TG 20:4_16:0_16:1

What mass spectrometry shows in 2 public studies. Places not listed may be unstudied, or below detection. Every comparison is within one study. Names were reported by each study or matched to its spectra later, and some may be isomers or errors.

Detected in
blood plasma (Homo sapiens) — 1 study
lung (Mus musculus) — 1 study
lung (Mus musculus with Mycobacterium tuberculosis) — 1 study

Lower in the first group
lung of adult female BALB/c mice | 12 weeks after Mycobacterium tuberculosis infection vs uninfected | 2.1× (n=5)